Dmel\CG34150 Complex III assembly factor LYRM7, Drosophila melanogaster [Q0KI15]

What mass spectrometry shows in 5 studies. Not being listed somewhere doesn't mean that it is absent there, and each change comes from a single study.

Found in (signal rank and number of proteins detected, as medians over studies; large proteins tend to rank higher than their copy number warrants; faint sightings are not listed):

* flight muscle	rank 1200 of 2200 (1 study)
* prepupa	rank 3200 of 6900 (1 study)
* larva	rank 2900 of 5100 (2 studies, 2200 to 3500)
* testis	rank 3500 of 5700 (1 study)

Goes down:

* indirect flight muscles of adult Drosophila melanogaster | salm knockdown vs wild type | 2.3-fold (n=2)

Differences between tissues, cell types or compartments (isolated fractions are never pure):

* Drosophila melanogaster | jump muscle vs flight muscle | 4.7-fold lower (n=2)